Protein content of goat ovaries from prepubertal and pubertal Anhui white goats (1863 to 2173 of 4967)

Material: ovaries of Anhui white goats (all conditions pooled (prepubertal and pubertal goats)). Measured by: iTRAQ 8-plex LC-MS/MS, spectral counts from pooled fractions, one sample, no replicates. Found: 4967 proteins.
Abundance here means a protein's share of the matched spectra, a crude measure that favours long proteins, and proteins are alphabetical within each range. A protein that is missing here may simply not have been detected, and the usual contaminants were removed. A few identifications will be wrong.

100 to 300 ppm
gene	name
A0A452DLF0	Serine/arginine-rich splicing factor 10
A0A452E384	Selenoprotein H
A0A452E3T9	40S ribosomal protein S6
A0A452EAY9	Tropomyosin alpha-1 chain
A0A452ETQ5	Serpin B8
A0A8C2NKS4	Trans-golgi network protein 2
A0A8C2NNB7	peptidylprolyl isomerase
A0A8C2NXV5	Small nuclear ribonucleoprotein G
A0A8C2PB30	AHNAK nucleoprotein
A0A8C2PCB1	AHNAK nucleoprotein
A0A8C2PGP1	Golgi resident protein GCP60
A0A8C2R7X0	Cytochrome c oxidase subunit
A0A8C2RF02	Paladin
A0A8C2RGP3	V-type proton ATPase subunit D
A0A8C2RP94	DNA ligase
A0A8C2RXM1	Ubiquitin-like protein ISG15
A0A8C2S4Y8	NADH dehydrogenase [ubiquinone] flavoprotein 3, mitochondrial
A0A8C2S5J4	Selenoprotein M
A0A8C2SCX2	SH3 domain-containing protein
A0A8C2SDL8	2'-5'-oligoadenylate synthetase 1 domain-containing protein
A0A8C2SFW6	DNA primase AEP
A0A8C2SJ56	AAA+ ATPase domain-containing protein
A0A8C2SJ89	Signal peptidase complex catalytic subunit SEC11
A0A8C2Y2B6	RNA-binding protein with serine-rich domain 1
AARSD1	Alanyl-tRNA editing protein Aarsd1
ABCC1	Multidrug resistance-associated protein 1
ABHD16A	Phosphatidylserine lipase ABHD16A
ACAT2	Acetyl-CoA acetyltransferase 2
ACE	Angiotensin-converting enzyme
ACSL3	long-chain-fatty-acid--CoA ligase
ACTR10	Actin-related protein 10
ADNP	Activity-dependent neuroprotector homeobox protein
ADPGK	ADP-dependent glucokinase
AHCTF1	AT-hook containing transcription factor 1
AK1	Adenylate kinase isoenzyme 1
ALCAM	CD166 antigen
ANP32E	Acidic leucine-rich nuclear phosphoprotein 32 family member
AP2S1	AP complex subunit sigma
APOD	Apolipoprotein D
ARFIP1	ARF interacting protein 1
ARMC9	LisH domain-containing protein ARMC9
ARMCX3	Armadillo repeat-containing X-linked protein 3
ASS1	Argininosuccinate synthase
ATG7	Ubiquitin-like modifier-activating enzyme ATG7
ATP13A1	Endoplasmic reticulum transmembrane helix translocase
ATP2B1	Calcium-transporting ATPase
ATP5ME	ATP synthase F(0) complex subunit e, mitochondrial
ATP5PF	ATP synthase peripheral stalk subunit F6, mitochondrial
ATP6V0A1	V-type proton ATPase subunit a
ATP6V1E1	ATPase H+ transporting V1 subunit E1
BCAT2	Branched-chain-amino-acid aminotransferase
BDH2	Dehydrogenase/reductase SDR family member 6
BOLA2B	BolA-like protein 2
BOP1	Ribosome biogenesis protein BOP1
BSG	Basigin
C6K4R7	Argininosuccinate lyase
Cahi	MHC class I antigen
CAMK1D	calcium/calmodulin-dependent protein kinase
CBX1	Chromobox 1
CC2D1A	Coiled-coil and C2 domain containing 1A
CCDC6	Coiled-coil domain containing 6
CD151	Tetraspanin
CDC73	Parafibromin
CELF2	CUGBP Elav-like family member 2
CFL2	Cofilin 2
CGN	Cingulin
CHCHD3	Coiled-coil-helix-coiled-coil-helix domain containing 3
CHD3	Chromodomain helicase DNA binding protein 3
CHERP	Calcium homeostasis endoplasmic reticulum protein
CHI3L1	Chitinase-3-like protein 1
CLASP1	CLIP-associating protein 1
CLIP2	CAP-Gly domain containing linker protein 2
CLTA	Clathrin light chain
CLTB	Clathrin light chain
COPS6	COP9 signalosome complex subunit 6
COPS7A	COP9 signalosome subunit 7A
COPZ2	Coatomer subunit zeta
CPXM1	Probable carboxypeptidase X1
CREBBP	histone acetyltransferase
CYC1	Cytochrome c1, heme protein, mitochondrial
CYRIB	CYFIP related Rac1 interactor B
CZIB	CXXC motif containing zinc binding protein
DAB2	DAB adaptor protein 2
DAZAP1	DAZ-associated protein 1
DCXR	L-xylulose reductase
DECR2	Peroxisomal 2,4-dienoyl-CoA reductase [(3E)-enoyl-CoA-producing]
DHRS1	Dehydrogenase/reductase 1
DHRS7	Dehydrogenase/reductase 7
DHRS7B	Dehydrogenase/reductase SDR family member 7B
DLST	Dihydrolipoyllysine-residue succinyltransferase component of 2-oxoglutarate dehydrogenase complex, mitochondrial
DNAJB11	DnaJ homolog subfamily B member 11
DNAJC8	DnaJ homolog subfamily C member 8
DNMT1	DNA (cytosine-5)-methyltransferase
DRG2	Developmentally regulated GTP binding protein 2
DYNC1I2	Cytoplasmic dynein 1 intermediate chain 2
EGLN1	hypoxia-inducible factor-proline dioxygenase
EIF2B1	Translation initiation factor eIF2B subunit alpha
EIF3M	Eukaryotic translation initiation factor 3 subunit M
EMC2	ER membrane protein complex subunit 2
EMD	Emerin
EML2	EMAP like 2
ENAH	Protein enabled homolog
EPN1	Epsin 1
ERGIC1	Endoplasmic reticulum-Golgi intermediate compartment protein
EXOC5	Exocyst complex component 5
EXOC8	Exocyst complex component 8
EXOSC10	Exosome complex component 10
F9	Coagulation factor IX
FAM162A	Protein FAM162A
FAM234A	Protein FAM234A
FAM3C	FAM3 metabolism regulating signaling molecule C
FAM91A1	Family with sequence similarity 91 member A1
FARSA	Phenylalanine--tRNA ligase alpha subunit
FECH	Ferrochelatase
GCC2	GRIP and coiled-coil domain containing 2
GLRX	Glutaredoxin-1
GLS	glutaminase
GLUL	Glutamine synthetase
GLYR1	Cytokine-like nuclear factor N-PAC
GNG12	Guanine nucleotide-binding protein subunit gamma
GOLGA5	Golgin subfamily A member 5
GRHPR	Glyoxylate reductase/hydroxypyruvate reductase
GRK2	G protein-coupled receptor kinase
GTF3C4	Ral transcription factor IIIC subunit 4
HBS1L	HBS1-like protein
HEBP1	Heme-binding protein 1
HGS	Hepatocyte growth factor-regulated tyrosine kinase substrate
HMOX1	Heme oxygenase 1
HNRNPDL	Heterogeneous nuclear ribonucleoprotein D-like
HNRNPK	Heterogeneous nuclear ribonucleoprotein K
HSPA13	Heat shock 70 kDa protein 13
HSPA4L	Heat shock 70 kDa protein 4L
IGF2BP3	Insulin like growth factor 2 mRNA binding protein 3
IGFBP-5	Insulin-like growth factor-binding protein 5
INSR	Tyrosine-protein kinase receptor
IRAG1	Inositol 1,4,5-triphosphate receptor associated 1
ITGA5	Integrin subunit alpha 5
ITGB5	Integrin beta
ITSN1	Intersectin-1
JAK1	Tyrosine-protein kinase
KDSR	3-ketodihydrosphingosine reductase
KPNA3	Importin subunit alpha
KYAT3	Kynurenine--oxoglutarate transaminase 3
LBR	Delta(14)-sterol reductase LBR
LGMN	Legumain
LIN7C	Protein lin-7 homolog
LOC102168699	Serum amyloid A protein
LOC102170282	NADP-dependent oxidoreductase domain-containing protein
LOC102173489	DNA damage inducible 1 homolog 2
LOC102174301	Large ribosomal subunit protein uL10
LOC102176008	Nucleosome assembly protein 1-like 1
LOC102181962	Uncharacterized protein
LOC102191308	C1q domain-containing protein
LSM2	U6 snRNA-associated Sm-like protein LSm2
LYPLA1	Acyl-protein thioesterase 1
MAGOH	Mago homolog, exon junction complex subunit
MAPK14	mitogen-activated protein kinase
ME3	Malic enzyme
MGMT	Methylated-DNA--protein-cysteine methyltransferase
MMP14	Matrix metalloproteinase-14
MMS19	MMS19 nucleotide excision repair protein
MPI	Mannose-6-phosphate isomerase
MT-CO2	Cytochrome c oxidase subunit 2
MTDH	Metadherin
MYO9B	Myosin IXB
NAALAD2	Glutamate carboxypeptidase 2
NAE1	NEDD8-activating enzyme E1 regulatory subunit
NAP1L4	Nucleosome assembly protein 1 like 4
NAPRT	Nicotinate phosphoribosyltransferase
NAXE	NAD(P)H-hydrate epimerase
NCK1	Cytoplasmic protein
NCOA5	Nuclear receptor coactivator 5
NDUFA13	NADH dehydrogenase [ubiquinone] 1 alpha subcomplex subunit 13
NDUFA4	Cytochrome c oxidase subunit NDUFA4
NDUFA8	NADH dehydrogenase [ubiquinone] 1 alpha subcomplex subunit 8
NDUFS8	NADH dehydrogenase [ubiquinone] iron-sulfur protein 8, mitochondrial
NELFB	Negative elongation factor complex member B
NEO1	Neogenin
NGLY1	Peptide-N(4)-(N-acetyl-beta-glucosaminyl)asparagine amidase
NHERF2	Na(+)/H(+) exchange regulatory cofactor NHE-RF
NMT1	Glycylpeptide N-tetradecanoyltransferase
NOL11	Nucleolar protein 11
NOP2	Nucleolar protein 1
NPM1	Nucleophosmin
NQO2	Ribosyldihydronicotinamide dehydrogenase [quinone]
NRP1	Neuropilin
NRP2	Neuropilin
NXF1	Nuclear RNA export factor 1
OCIAD1	OCIA domain-containing protein 1
OGA	Protein O-GlcNAcase
OGT	UDP-N-acetylglucosamine--peptide N-acetylglucosaminyltransferase 110 kDa subunit
P3H3	procollagen-proline 3-dioxygenase
P4HA2	procollagen-proline 4-dioxygenase
PANK4	4'-phosphopantetheine phosphatase
PDCD5	Programmed cell death protein 5
PEA15	Astrocytic phosphoprotein PEA-15
PFDN2	Prefoldin subunit 2
PFDN5	Prefoldin subunit 5
PGLYRP2	Peptidoglycan recognition protein 1
PGP	Glycerol-3-phosphate phosphatase
PGR	Progesterone receptor
PIGS	Phosphatidylinositol glycan anchor biosynthesis class S
PKN2	Serine/threonine-protein kinase N2
PLCB4	1-phosphatidylinositol 4,5-bisphosphate phosphodiesterase
PLD2	Phospholipase
PLEKHA5	Pleckstrin homology domain containing A5
PLPBP	Pyridoxal phosphate homeostasis protein
PLRG1	Pleiotropic regulator 1
PMPCA	Mitochondrial-processing peptidase subunit alpha
PNPLA6	lysophospholipase
POGLUT1	Protein O-glucosyltransferase 1
POSTN	Periostin
PPAT	Amidophosphoribosyltransferase
PPFIA1	PTPRF interacting protein alpha 1
PPIL1	Peptidyl-prolyl cis-trans isomerase
PPIL3	Peptidyl-prolyl cis-trans isomerase
PPP1R18	Protein phosphatase 1 regulatory subunit 18
PPT1	Palmitoyl-protein thioesterase 1
PRDX3	Thioredoxin-dependent peroxide reductase, mitochondrial
PREB	Prolactin regulatory element-binding protein
PRKG1	cGMP-dependent protein kinase
PRPH	Peripherin
PRRC2C	Proline rich coiled-coil 2C
PRXL2A	Peroxiredoxin-like 2A
PSMB5	Proteasome subunit beta
PSMB7	proteasome endopeptidase complex
PTGS1	Prostaglandin G/H synthase 1
PUDP	Pseudouridine-5'-phosphatase
PURB	Purine rich element binding protein B
rab14	Ras-related protein Rab-14
RAB1B	small monomeric GTPase
RABGAP1	Rab GTPase-activating protein 1
RAC1	small monomeric GTPase
RALGAPB	Ral GTPase-activating protein subunit beta
RBSN	Rabenosyn, RAB effector
RELCH	RAB11 binding and LisH domain, coiled-coil and HEAT repeat containing
RHOG	Rho-related GTP-binding protein RhoG
RNASE4	Ribonuclease 4
RNF20	E3 ubiquitin protein ligase
RPL15	Ribosomal protein L15
RPL8	Ribosomal protein L8
RPS8	40S ribosomal protein S8
RSF1	Remodeling and spacing factor 1
RTN4	Reticulon
S100A13	Protein S100-A13
SACM1L	Phosphatidylinositol-3-phosphatase SAC1
SAR1A	small monomeric GTPase
SEMA7A	Semaphorin-7A
SEPHS1	Selenide, water dikinase 1
SEPTIN10	Septin
SEPTIN8	Septin
SF1	Splicing factor 1
SF3A2	Splicing factor 3A subunit 2
SH3GLB1	Endophilin-B1
SIRT2	NAD-dependent protein deacetylase sirtuin-2
SKIC8	Superkiller complex protein 8
SLC25A11	Mitochondrial 2-oxoglutarate/malate carrier protein
SLC25A22	Mitochondrial glutamate carrier 1
SLK	non-specific serine/threonine protein kinase
SMAD3	Mothers against decapentaplegic homolog
SMARCD3	SWI/SNF related BAF chromatin remodeling complex subunit D3
SNRNP40	U5 small nuclear ribonucleoprotein 40 kDa protein
SNU13	NHP2-like protein 1
SNX3	Sorting nexin-3
SORBS3	Sorbin and SH3 domain containing 3
SRBD1	S1 RNA-binding domain-containing protein 1
SRGN	Serglycin
SRSF11	Serine and arginine rich splicing factor 11
STAU1	Double-stranded RNA-binding protein Staufen homolog 1
STK26	Serine/threonine-protein kinase 26
SYMPK	Symplekin
TBC1D13	TBC1 domain family member 13
TBC1D17	TBC1 domain family member 17
TBC1D22A	TBC1 domain family member 22A
TBCA	Tubulin-specific chaperone A
TBCB	Tubulin-folding cofactor B
TFG	Trafficking from ER to golgi regulator
TGFBR3	Transforming growth factor beta receptor type 3
THBD	Thrombomodulin
THUMPD1	THUMP domain-containing protein 1
TIMM13	Mitochondrial import inner membrane translocase subunit
TIMM50	Mitochondrial import inner membrane translocase subunit TIM50
TMED7	Transmembrane emp24 domain-containing protein 7
TMEM109	Transmembrane protein 109
TOM1L2	Target of myb1 like 2 membrane trafficking protein
TPD52L2	TPD52 like 2
TRIP10	Thyroid hormone receptor interactor 10
TUBGCP2	Gamma-tubulin complex component
TUBGCP3	Tubulin gamma complex component 3
UAP1L1	UDP-N-acetylglucosamine pyrophosphorylase 1 like 1
UBE2I	SUMO-conjugating enzyme UBC9
UBR1	E3 ubiquitin-protein ligase
UBXN7	UBX domain-containing protein 7
UCHL5	Ubiquitin carboxyl-terminal hydrolase
UFC1	Ubiquitin-fold modifier-conjugating enzyme 1
UQCRQ	Cytochrome b-c1 complex subunit 8
USP8	Ubiquitin carboxyl-terminal hydrolase 8
VASP	Vasodilator stimulated phosphoprotein
VPS36	Vacuolar protein-sorting-associated protein 36
VRK1	Serine/threonine-protein kinase VRK1
VTA1	Vacuolar protein sorting-associated protein VTA1 homolog
WDFY1	WD repeat and FYVE domain containing 1
WDR11	WD repeat-containing protein 11
WDR18	WD repeat-containing protein 18
WDR81	WD repeat-containing protein 81
WDR91	WD repeat-containing protein 91
XPOT	Exportin-T
YBX2	Y-box binding protein 2
YKT6	Synaptobrevin homolog YKT6
ZC3H14	Zinc finger CCCH domain-containing protein 14
ZC3HAV1L	ZC3HAV1 like